Title: Proteome of human bone marrow mesenchymal stem cells cultured at 20% oxygen [1-285 of 3991]

Mesenchymal stem cells from human bone marrow were grown in culture under standard atmospheric oxygen (20%), and whole-cell proteins were measured by label-free mass spectrometry. These cells are the normoxic reference in a study of how somatic stem cells adapt their metabolism to survive and proliferate without oxygen or nutrients.

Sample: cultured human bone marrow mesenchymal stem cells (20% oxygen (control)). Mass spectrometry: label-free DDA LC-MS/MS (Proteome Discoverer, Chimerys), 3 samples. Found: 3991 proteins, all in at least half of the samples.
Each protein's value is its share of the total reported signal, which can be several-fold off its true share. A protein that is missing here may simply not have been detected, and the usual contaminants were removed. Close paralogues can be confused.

Vimentin (VIM) [P08670]: 8.6%; Actin, cytoplasmic 1 (ACTB) [P60709]: 2.3%; Filamin-A (FLNA) [P21333]: 2.3%; Myosin-9 (MYH9) [P35579]: 2.3%; Annexin A2 (ANXA2) [P07355]: 1.9%; Pyruvate kinase PKM (PKM) [P14618]: 1.8%; Prelamin-A/C (LMNA) [P02545]: 1.4%; Plectin (PLEC) [Q15149]: 1.3%; Glyceraldehyde-3-phosphate dehydrogenase (GAPDH) [P04406]: 1.3%; Alpha-enolase (ENO1) [P06733]: 1.3%; Endoplasmin (HSP90B1) [P14625]: 1.2%; Endoplasmic reticulum chaperone BiP (HSPA5) [P11021]: 1.1%; Histone H4 (H4C1) [P62805]: 1%.
Protein disulfide-isomerase (P4HB) [P07237]: 0.87%; Protein disulfide-isomerase A3 (PDIA3) [P30101]: 0.8%; Elongation factor 2 (EEF2) [P13639]: 0.76%; Fructose-bisphosphate aldolase A (ALDOA) [P04075]: 0.72%; L-lactate dehydrogenase A chain (LDHA) [P00338]: 0.71%; Talin-1 (TLN1) [Q9Y490]: 0.66%; Annexin A6 (ANXA6) [P08133]: 0.65%; Annexin A1 (ANXA1) [P04083]: 0.65%; Transgelin (TAGLN) [Q01995]: 0.64%; Annexin A5 (ANXA5) [P08758]: 0.6%; Cytoskeleton-associated protein 4 (CKAP4) [Q07065]: 0.56%; Serpin H1 (SERPINH1) [P50454]: 0.55%; Heat shock cognate 71 kDa protein (HSPA8) [P11142]: 0.54%.
Alpha-actinin-1 (ACTN1) [P12814]: 0.53%; Vinculin (VCL) [P18206]: 0.52%; Calreticulin (CALR) [P27797]: 0.5%; Alpha-actinin-4 (ACTN4) [O43707]: 0.49%; Procollagen-lysine,2-oxoglutarate 5-dioxygenase 2 (PLOD2) [O00469]: 0.49%; Quinone oxidoreductase (CRYZ) [Q08257]: 0.45%; Collagen alpha-3(VI) chain (COL6A3) [P12111]: 0.45%; Fibronectin (FN1) [P02751]: 0.43%; Cytoplasmic dynein 1 heavy chain 1 (DYNC1H1) [Q14204]: 0.41%; Neutral alpha-glucosidase AB (GANAB) [Q14697]: 0.41%; Moesin (MSN) [P26038]: 0.4%; Peptidyl-prolyl cis-trans isomerase A (PPIA) [P62937]: 0.39%; ATP synthase F(1) complex subunit alpha, mitochondrial (ATP5F1A) [P25705]: 0.39%.
Galectin-1 (LGALS1) [P09382]: 0.38%; Filamin-C (FLNC) [Q14315]: 0.37%; Heat shock protein HSP 90-beta (HSP90AB1) [P08238]: 0.37%; Triosephosphate isomerase (TPI1) [P60174]: 0.35%; Clathrin heavy chain 1 (CLTC) [Q00610]: 0.35%; ATP-dependent RNA helicase DHX15 (DHX15) [O43143]: 0.34%; Peptidyl-prolyl cis-trans isomerase B (PPIB) [P23284]: 0.33%; 60 kDa heat shock protein, mitochondrial (HSPD1) [P10809]: 0.32%; Spectrin alpha chain, non-erythrocytic 1 (SPTAN1) [Q13813]: 0.32%; Sideroflexin-1 (SFXN1) [Q9H9B4]: 0.32%; ATP synthase peripheral stalk subunit d, mitochondrial (ATP5PD) [O75947]: 0.31%; ATP synthase F(1) complex subunit beta, mitochondrial (ATP5F1B) [P06576]: 0.31%; Tubulin beta chain (TUBB) [P07437]: 0.31%.
Protein disulfide-isomerase A6 (PDIA6) [Q15084]: 0.3%; Myoferlin (MYOF) [Q9NZM1]: 0.3%; Ribosome-binding protein 1 (RRBP1) [Q9P2E9]: 0.29%; L-lactate dehydrogenase B chain (LDHB) [P07195]: 0.29%; Transitional endoplasmic reticulum ATPase (VCP) [P55072]: 0.28%; Transketolase (TKT) [P29401]: 0.27%; Major vault protein (MVP) [Q14764]: 0.27%; Collagen alpha-1(I) chain (COL1A1) [P02452]: 0.27%; Filamin-B (FLNB) [O75369]: 0.26%; Elongation factor 1-alpha 1 (EEF1A1) [P68104]: 0.26%; Dihydropyrimidinase-related protein 2 (DPYSL2) [Q16555]: 0.26%; Ras GTPase-activating-like protein IQGAP1 (IQGAP1) [P46940]: 0.25%; Elongation factor 1-gamma (EEF1G) [P26641]: 0.24%.
UDP-glucose 6-dehydrogenase (UGDH) [O60701]: 0.24%; Tubulin alpha-1C chain (TUBA1C) [Q9BQE3]: 0.24%; Collagen alpha-1(VI) chain (COL6A1) [P12109]: 0.24%; Spectrin beta chain, non-erythrocytic 1 (SPTBN1) [Q01082]: 0.23%; Coronin-1B (CORO1B) [Q9BR76]: 0.23%; Histone H3.3 (H3-3A) [P84243]: 0.23%; Protein disulfide-isomerase A4 (PDIA4) [P13667]: 0.22%; Phosphoglycerate kinase 1 (PGK1) [P00558]: 0.22%; WD repeat-containing protein 1 (WDR1) [O75083]: 0.22%; ATP-citrate synthase (ACLY) [P53396]: 0.21%; Heat shock protein HSP 90-alpha (HSP90AA1) [P07900]: 0.21%; Ubiquitin-ribosomal protein eS31 fusion protein (RPS27A) [P62979]: 0.21%; Caldesmon (CALD1) [Q05682]: 0.21%.
Ubiquitin-like modifier-activating enzyme 1 (UBA1) [P22314]: 0.2%; Profilin-1 (PFN1) [P07737]: 0.2%; Dolichyl-diphosphooligosaccharide--protein glycosyltransferase subunit 1 (RPN1) [P04843]: 0.19%; Protein-glutamine gamma-glutamyltransferase 2 (TGM2) [P21980]: 0.19%; Small ribosomal subunit protein uS4 (RPS9) [P46781]: 0.18%; Adenylyl cyclase-associated protein 1 (CAP1) [Q01518]: 0.18%; Tropomyosin alpha-1 chain (TPM1) [P09493]: 0.18%; Malate dehydrogenase, mitochondrial (MDH2) [P40926]: 0.18%; Large ribosomal subunit protein uL30 (RPL7) [P18124]: 0.18%; GRIP and coiled-coil domain-containing protein 2 (GCC2) [Q8IWJ2]: 0.18%; Gelsolin (GSN) [P06396]: 0.18%; Vigilin (HDLBP) [Q00341]: 0.18%; Transaldolase (TALDO1) [P37837]: 0.17%.
Aminopeptidase N (ANPEP) [P15144]: 0.17%; Unconventional myosin-Ic (MYO1C) [O00159]: 0.17%; Heat shock protein beta-1 (HSPB1) [P04792]: 0.17%; Kinesin-1 heavy chain (KIF5B) [P33176]: 0.17%; Large ribosomal subunit protein eL6 (RPL6) [Q02878]: 0.17%; Small ribosomal subunit protein uS2 (RPSA) [P08865]: 0.16%; Actin, alpha skeletal muscle (ACTA1) [P68133]: 0.16%; T-complex protein 1 subunit beta (CCT2) [P78371]: 0.16%; TRPM8 channel-associated factor 1 (TCAF1) [Q9Y4C2]: 0.16%; Neuroblast differentiation-associated protein AHNAK (AHNAK) [Q09666]: 0.16%; Thioredoxin domain-containing protein 5 (TXNDC5) [Q8NBS9]: 0.16%; Eukaryotic translation initiation factor 3 subunit B (EIF3B) [P55884]: 0.16%; 26S proteasome non-ATPase regulatory subunit 11 (PSMD11) [O00231]: 0.16%.
Small ribosomal subunit protein uS3 (RPS3) [P23396]: 0.16%; T-complex protein 1 subunit theta (CCT8) [P50990]: 0.16%; Nucleolin (NCL) [P19338]: 0.15%; Staphylococcal nuclease domain-containing protein 1 (SND1) [Q7KZF4]: 0.15%; Collagen alpha-1(XII) chain (COL12A1) [Q99715]: 0.15%; Large ribosomal subunit protein eL8 (RPL7A) [P62424]: 0.15%; Large ribosomal subunit protein uL2 (RPL8) [P62917]: 0.15%; Stress-70 protein, mitochondrial (HSPA9) [P38646]: 0.15%; T-complex protein 1 subunit gamma (CCT3) [P49368]: 0.15%; Calnexin (CANX) [P27824]: 0.15%; 5'-nucleotidase (NT5E) [P21589]: 0.14%; Stress-induced-phosphoprotein 1 (STIP1) [P31948]: 0.14%; Integrin beta-1 (ITGB1) [P05556]: 0.14%.
Large ribosomal subunit protein uL4 (RPL4) [P36578]: 0.14%; DNA-dependent protein kinase catalytic subunit (PRKDC) [P78527]: 0.14%; Tropomyosin alpha-4 chain (TPM4) [P67936]: 0.14%; Small ribosomal subunit protein eS4, X isoform (RPS4X) [P62701]: 0.14%; Parkinson disease protein 7 (PARK7) [Q99497]: 0.14%; NADH-cytochrome b5 reductase 3 (CYB5R3) [P00387]: 0.14%; Fatty acid synthase (FASN) [P49327]: 0.13%; Glucose-6-phosphate isomerase (GPI) [P06744]: 0.13%; Coatomer subunit alpha (COPA) [P53621]: 0.13%; Exportin-2 (CSE1L) [P55060]: 0.13%; Importin subunit beta-1 (KPNB1) [Q14974]: 0.13%; T-complex protein 1 subunit delta (CCT4) [P50991]: 0.13%; Collagen alpha-2(I) chain (COL1A2) [P08123]: 0.13%.
Heterogeneous nuclear ribonucleoproteins A2/B1 (HNRNPA2B1) [P22626]: 0.12%; Peroxiredoxin-1 (PRDX1) [Q06830]: 0.12%; 14-3-3 protein zeta/delta (YWHAZ) [P63104]: 0.12%; T-complex protein 1 subunit epsilon (CCT5) [P48643]: 0.12%; Eukaryotic translation initiation factor 3 subunit C (EIF3C) [Q99613]: 0.12%; Small ribosomal subunit protein uS5 (RPS2) [P15880]: 0.12%; Collagen alpha-2(VI) chain (COL6A2) [P12110]: 0.12%; Chloride intracellular channel protein 1 (CLIC1) [O00299]: 0.12%; Microtubule-associated protein 1B (MAP1B) [P46821]: 0.12%; Glucose-6-phosphate 1-dehydrogenase (G6PD) [P11413]: 0.12%; Small ribosomal subunit protein uS15 (RPS13) [P62277]: 0.12%; T-complex protein 1 subunit eta (CCT7) [Q99832]: 0.12%; Coactosin-like protein (COTL1) [Q14019]: 0.11%.
Myosin light polypeptide 6 (MYL6) [P60660]: 0.11%; T-complex protein 1 subunit zeta (CCT6A) [P40227]: 0.11%; Glycine--tRNA ligase (GARS1) [P41250]: 0.11%; 6-phosphogluconate dehydrogenase, decarboxylating (PGD) [P52209]: 0.11%; X-ray repair cross-complementing protein 6 (XRCC6) [P12956]: 0.11%; Small ribosomal subunit protein eS7 (RPS7) [P62081]: 0.11%; Transgelin-2 (TAGLN2) [P37802]: 0.11%; Large ribosomal subunit protein uL18 (RPL5) [P46777]: 0.11%; Calumenin (CALU) [O43852]: 0.11%; Leucine-rich PPR motif-containing protein, mitochondrial (LRPPRC) [P42704]: 0.11%; Histone H2A type 2-A (H2AC18) [Q6FI13]: 0.11%; NAD(P)H dehydrogenase [quinone] 1 (NQO1) [P15559]: 0.1%; Large ribosomal subunit protein eL18 (RPL18) [Q07020]: 0.1%.
EH domain-containing protein 2 (EHD2) [Q9NZN4]: 0.1%; Solute carrier family 25 member 3 (SLC25A3) [Q00325]: 0.1%; Puromycin-sensitive aminopeptidase (NPEPPS) [P55786]: 0.1%; Protein S100-A6 (S100A6) [P06703]: 0.1%; GTP-binding nuclear protein Ran (RAN) [P62826]: 0.1%; Large ribosomal subunit protein uL1 (RPL10A) [P62906]: 0.1%; Nuclear RNA export factor 1 (NXF1) [Q9UBU9]: 0.1%; Plastin-3 (PLS3) [P13797]: 0.1%; Peptidyl-prolyl cis-trans isomerase FKBP10 (FKBP10) [Q96AY3]: 0.099%; Prolow-density lipoprotein receptor-related protein 1 (LRP1) [Q07954]: 0.098%; Peroxiredoxin-2 (PRDX2) [P32119]: 0.097%; Glucosidase 2 subunit beta (PRKCSH) [P14314]: 0.097%; ATP-dependent 6-phosphofructokinase, platelet type (PFKP) [Q01813]: 0.096%.
Small ribosomal subunit protein eS1 (RPS3A) [P61247]: 0.095%; Cofilin-1 (CFL1) [P23528]: 0.093%; Caveolae-associated protein 1 (CAVIN1) [Q6NZI2]: 0.093%; Coatomer subunit beta (COPB1) [P53618]: 0.092%; Eukaryotic translation initiation factor 3 subunit A (EIF3A) [Q14152]: 0.091%; Prohibitin 1 (PHB1) [P35232]: 0.091%; Actin-related protein 3 (ACTR3) [P61158]: 0.091%; Prohibitin-2 (PHB2) [Q99623]: 0.091%; Dolichyl-diphosphooligosaccharide--protein glycosyltransferase subunit 2 (RPN2) [P04844]: 0.09%; X-ray repair cross-complementing protein 5 (XRCC5) [P13010]: 0.089%; Programmed cell death 6-interacting protein (PDCD6IP) [Q8WUM4]: 0.088%; Large ribosomal subunit protein uL3 (RPL3) [P39023]: 0.088%; Fascin (FSCN1) [Q16658]: 0.088%.
Heterogeneous nuclear ribonucleoprotein K (HNRNPK) [P61978]: 0.088%; Large ribosomal subunit protein eL15 (RPL15) [P61313]: 0.087%; Nucleophosmin (NPM1) [P06748]: 0.086%; Threonine--tRNA ligase 1, cytoplasmic (TARS1) [P26639]: 0.086%; Dolichyl-diphosphooligosaccharide--protein glycosyltransferase 48 kDa subunit (DDOST) [P39656]: 0.086%; Prolyl 4-hydroxylase subunit alpha-1 (P4HA1) [P13674]: 0.086%; Trifunctional enzyme subunit alpha, mitochondrial (HADHA) [P40939]: 0.085%; Splicing factor, proline- and glutamine-rich (SFPQ) [P23246]: 0.085%; Glycogen [starch] synthase, muscle (GYS1) [P13807]: 0.084%; Large ribosomal subunit protein uL11 (RPL12) [P30050]: 0.084%; 14-3-3 protein epsilon (YWHAE) [P62258]: 0.084%; Bifunctional glutamate/proline--tRNA ligase (EPRS1) [P07814]: 0.084%; Cathepsin D (CTSD) [P07339]: 0.083%.
Hypoxia up-regulated protein 1 (HYOU1) [Q9Y4L1]: 0.083%; Glutathione S-transferase P (GSTP1) [P09211]: 0.083%; Small ribosomal subunit protein eS8 (RPS8) [P62241]: 0.082%; Unconventional myosin-Ib (MYO1B) [O43795]: 0.081%; Non-selective voltage-gated ion channel VDAC1 (VDAC1) [P21796]: 0.081%; Cathepsin B (CTSB) [P07858]: 0.081%; Annexin A4 (ANXA4) [P09525]: 0.081%; Prolyl 4-hydroxylase subunit alpha-2 (P4HA2) [O15460]: 0.08%; Protein Niban 2 (NIBAN2) [Q96TA1]: 0.08%; Tubulin beta-3 chain (TUBB3) [Q13509]: 0.08%; Peroxiredoxin-6 (PRDX6) [P30041]: 0.079%; Stalled ribosome sensor GCN1 (GCN1) [Q92616]: 0.079%; T-complex protein 1 subunit alpha (TCP1) [P17987]: 0.079%.
Elongation factor 1-delta (EEF1D) [P29692]: 0.078%; Leucine-rich repeat-containing protein 59 (LRRC59) [Q96AG4]: 0.077%; Calpain-2 catalytic subunit (CAPN2) [P17655]: 0.077%; Heat shock 70 kDa protein 1B (HSPA1B) [P0DMV9]: 0.077%; Coronin-1C (CORO1C) [Q9ULV4]: 0.077%; ATP-binding cassette sub-family E member 1 (ABCE1) [P61221]: 0.077%; Isoleucine--tRNA ligase, cytoplasmic (IARS1) [P41252]: 0.076%; Citrate synthase, mitochondrial (CS) [O75390]: 0.075%; Perilipin-3 (PLIN3) [O60664]: 0.075%; Aspartyl/asparaginyl beta-hydroxylase (ASPH) [Q12797]: 0.074%; Small ribosomal subunit protein uS7 (RPS5) [P46782]: 0.074%; Septin-2 (SEPTIN2) [Q15019]: 0.074%; Nuclear pore complex protein Nup93 (NUP93) [Q8N1F7]: 0.074%.
Large ribosomal subunit protein eL20 (RPL18A) [Q02543]: 0.074%; Galectin-3 (LGALS3) [P17931]: 0.073%; Thrombospondin-1 (THBS1) [P07996]: 0.073%; Small ribosomal subunit protein eS19 (RPS19) [P39019]: 0.073%; Rho GDP-dissociation inhibitor 1 (ARHGDIA) [P52565]: 0.072%; Large ribosomal subunit protein uL10 (RPLP0) [P05388]: 0.071%; Neurabin-2 (PPP1R9B) [Q96SB3]: 0.071%; Protein transport protein Sec31A (SEC31A) [O94979]: 0.071%; Procollagen-lysine,2-oxoglutarate 5-dioxygenase 1 (PLOD1) [Q02809]: 0.071%; UTP--glucose-1-phosphate uridylyltransferase (UGP2) [Q16851]: 0.07%; Hexokinase-1 (HK1) [P19367]: 0.069%; RNA-binding protein 14 (RBM14) [Q96PK6]: 0.069%; 26S proteasome non-ATPase regulatory subunit 2 (PSMD2) [Q13200]: 0.069%.
Coatomer subunit beta' (COPB2) [P35606]: 0.069%; Tropomyosin beta chain (TPM2) [P07951]: 0.069%; Signal transducer and activator of transcription 1-alpha/beta (STAT1) [P42224]: 0.068%; Coatomer subunit gamma-1 (COPG1) [Q9Y678]: 0.068%; Heterogeneous nuclear ribonucleoprotein U (HNRNPU) [Q00839]: 0.068%; Serine/threonine-protein phosphatase 2A 65 kDa regulatory subunit A alpha isoform (PPP2R1A) [P30153]: 0.067%; Actin-related protein 2/3 complex subunit 4 (ARPC4) [P59998]: 0.067%; NHL repeat-containing protein 2 (NHLRC2) [Q8NBF2]: 0.067%; Small ribosomal subunit protein uS9 (RPS16) [P62249]: 0.067%; FHF complex subunit HOOK interacting protein 2A (FHIP2A) [Q5W0V3]: 0.067%; Elongation factor 1-beta (EEF1B2) [P24534]: 0.066%; Sodium/potassium-transporting ATPase subunit alpha-1 (ATP1A1) [P05023]: 0.066%; Myosin-10 (MYH10) [P35580]: 0.066%.
UDP-glucose:glycoprotein glucosyltransferase 1 (UGGT1) [Q9NYU2]: 0.066%; Large ribosomal subunit protein eL13 (RPL13) [P26373]: 0.066%; Mitogen-activated protein kinase 1 (MAPK1) [P28482]: 0.066%; Eukaryotic initiation factor 4A-I (EIF4A1) [P60842]: 0.065%; Ezrin (EZR) [P15311]: 0.065%; Rab GDP dissociation inhibitor beta (GDI2) [P50395]: 0.065%; C-1-tetrahydrofolate synthase, cytoplasmic (MTHFD1) [P11586]: 0.065%; Polyadenylate-binding protein 1 (PABPC1) [P11940]: 0.064%; Extended synaptotagmin-1 (ESYT1) [Q9BSJ8]: 0.063%; Peroxisomal multifunctional enzyme type 2 (HSD17B4) [P51659]: 0.063%; ATP-dependent RNA helicase DDX1 (DDX1) [Q92499]: 0.063%; Reticulon-4 (RTN4) [Q9NQC3]: 0.062%; Importin-5 (IPO5) [O00410]: 0.061%.
Tight junction protein 1 (TJP1) [Q07157]: 0.061%; Src substrate cortactin (CTTN) [Q14247]: 0.061%; Microtubule-actin cross-linking factor 1, isoforms 1/2/3/4/5 (MACF1) [Q9UPN3]: 0.061%; Lamin-B2 (LMNB2) [Q03252]: 0.06%; Small ribosomal subunit protein uS8 (RPS15A) [P62244]: 0.059%; Large ribosomal subunit protein uL13 (RPL13A) [P40429]: 0.059%; Caveolin-1 (CAV1) [Q03135]: 0.059%; Bifunctional purine biosynthesis protein ATIC (ATIC) [P31939]: 0.059%; ATP-dependent RNA helicase A (DHX9) [Q08211]: 0.059%; Non-selective voltage-gated ion channel VDAC2 (VDAC2) [P45880]: 0.059%; Glutamate dehydrogenase 1, mitochondrial (GLUD1) [P00367]: 0.059%; Utrophin (UTRN) [P46939]: 0.058%; Septin-9 (SEPTIN9) [Q9UHD8]: 0.058%.
Polypyrimidine tract-binding protein 1 (PTBP1) [P26599]: 0.058%; Elongation factor Tu, mitochondrial (TUFM) [P49411]: 0.058%; Small ribosomal subunit protein RACK1 (RACK1) [P63244]: 0.058%; Alanine--tRNA ligase, cytoplasmic (AARS1) [P49588]: 0.058%; Protein transport protein Sec23A (SEC23A) [Q15436]: 0.057%; Heat shock 70 kDa protein 4 (HSPA4) [P34932]: 0.057%; Chloride intracellular channel protein 4 (CLIC4) [Q9Y696]: 0.057%; Calpain-1 catalytic subunit (CAPN1) [P07384]: 0.057%; F-actin-capping protein subunit beta (CAPZB) [P47756]: 0.057%; DNA repair protein RAD50 (RAD50) [Q92878]: 0.056%; Large ribosomal subunit protein eL31 (RPL31) [P62899]: 0.056%; Sarcoplasmic/endoplasmic reticulum calcium ATPase 2 (ATP2A2) [P16615]: 0.056%.

Vimentin leads the list, followed by actin, filamin-A and non-muscle myosin, with plectin also near the top, a cytoskeletal make-up typical of fibroblast-like mesenchymal cells. Collagen-processing proteins (serpin H1, PLOD2, protein disulfide-isomerase), ER chaperones, fibronectin and collagen VI rank high, in keeping with cells that secrete extracellular matrix.